== 5570108 (40S ribosomal protein SA), Aedes aegypti ==

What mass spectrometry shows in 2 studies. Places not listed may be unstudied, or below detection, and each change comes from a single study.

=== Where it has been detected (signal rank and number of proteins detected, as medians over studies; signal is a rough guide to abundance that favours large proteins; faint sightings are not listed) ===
  Aag-2 cells: no. 89 of 1400 (1 study)
  Aag-2 cells (Aedes aegypti with Chikungunya virus): no. 85 of 1300 (1 study)
  embryo (Aedes aegypti with Wolbachia pipientis): no. 220 of 1000 (1 study)
  testis (Aedes aegypti with Wolbachia pipientis): no. 420 of 2400 (1 study)